# Dmel\CG5541 – RE23381p, Drosophila melanogaster

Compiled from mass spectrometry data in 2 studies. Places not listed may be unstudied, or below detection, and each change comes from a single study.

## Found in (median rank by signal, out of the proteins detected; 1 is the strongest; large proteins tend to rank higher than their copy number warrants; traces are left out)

larva — #3400 of 5000 (1 study)
prepupa — #4400 of 6900 (1 study)

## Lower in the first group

P. entomophila infection (16 h) vs uninfected [dissected guts of adult female Drosophila melanogaster]: 1.8x (n=5)